== OSJNBa0049B20.25, Os01g0249200 protein in Oryza sativa ==

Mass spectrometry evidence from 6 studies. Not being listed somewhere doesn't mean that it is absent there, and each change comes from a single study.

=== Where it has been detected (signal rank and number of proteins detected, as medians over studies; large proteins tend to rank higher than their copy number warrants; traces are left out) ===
shoot: #330 of 4300 (1 study)
shoot (Oryza sativa with Rhizoctonia solani): #360 of 4300 (1 study)
leaf (Oryza sativa with Schizotetranychus oryzae): #180 of 510 (1 study)
leaf: #990 of 3700 (4 studies, 210 to 3200)
seedling: #2400 of 4200 (1 study)